== Periplasmic substrate-binding protein (BP2055), Bordetella pertussis ==

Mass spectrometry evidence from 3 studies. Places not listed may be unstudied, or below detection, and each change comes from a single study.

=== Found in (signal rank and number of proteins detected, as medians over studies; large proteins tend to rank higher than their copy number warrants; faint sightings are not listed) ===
• cultured cells: no. 550 of 1900 (2 studies, 170 to 930)

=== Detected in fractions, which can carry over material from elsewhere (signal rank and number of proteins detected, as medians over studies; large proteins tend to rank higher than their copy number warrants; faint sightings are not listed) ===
• cultured cells, culture medium: no. 56 of 710 (1 study)

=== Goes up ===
• Bordetella pertussis Tohama I cultured in Steiner-Scholte medium; iron-depleted vs iron-replete medium, wild type: quantified only in WT iron-depleted (n=4)
• Bordetella pertussis Tohama I cultured in Steiner-Scholte medium; iron-depleted vs iron-replete medium, hfq mutant: quantified only in hfq mutant iron-depleted (n=4)